**AGO1A, Protein argonaute 1A, Oryza sativa [Q6EU14]**

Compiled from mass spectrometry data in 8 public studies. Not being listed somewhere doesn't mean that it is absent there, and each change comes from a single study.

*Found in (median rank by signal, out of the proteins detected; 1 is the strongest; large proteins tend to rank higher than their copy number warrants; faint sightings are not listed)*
* leaf (Oryza sativa with Magnaporthe oryzae)	rank 580 of 2300 (1 study)
* leaf	rank 1100 of 6200 (5 studies, 630 to 2500)
* cultured cells	rank 690 of 1900 (1 study)
* seed	rank 1300 of 6000 (1 study)
* shoot	rank 1400 of 4300 (1 study)
* anther	rank 930 of 1700 (1 study)
* shoot (Oryza sativa with Rhizoctonia solani)	rank 1600 of 4300 (1 study)